manC Mannose-1-phosphate guanylyltransferase in Escherichia coli

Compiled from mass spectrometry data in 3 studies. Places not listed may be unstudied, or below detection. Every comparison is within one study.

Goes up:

- TMN vs water control, in biofilms of Escherichia coli strain Ec223: quantified only in Ec223 TMN (n=4)
- TMN vs water control, in biofilms of Escherichia coli strain Ec775: 2.4× (n=4)

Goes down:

- nitroxoline-resistant mutant M10 vs wild type, in Escherichia coli ATCC 25922 grown to early stationary phase in Mueller-Hinton broth: 3.8× (n=4)
- 0.05 mM IPTG vs no IPTG, phaB plasmid, in engineered E. coli strain MX203 cultures: 4.8× (n=3)